Solanum lycopersicum Low-temperature-induced cysteine proteinase (C14)

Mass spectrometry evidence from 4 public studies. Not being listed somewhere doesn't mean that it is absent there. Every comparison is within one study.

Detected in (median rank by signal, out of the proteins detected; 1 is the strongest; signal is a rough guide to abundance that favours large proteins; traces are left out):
• xylem sap	rank 52 of 340 (1 study)
• xylem sap (Solanum lycopersicum with Fusarium oxysporum)	rank 66 of 360 (1 study)
• leaf	rank 380 of 2100 (1 study)
• stamen	rank 640 of 2100 (1 study)

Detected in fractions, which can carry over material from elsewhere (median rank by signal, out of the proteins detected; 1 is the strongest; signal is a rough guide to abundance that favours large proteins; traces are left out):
• phloem exudate	rank 96 of 1900 (1 study)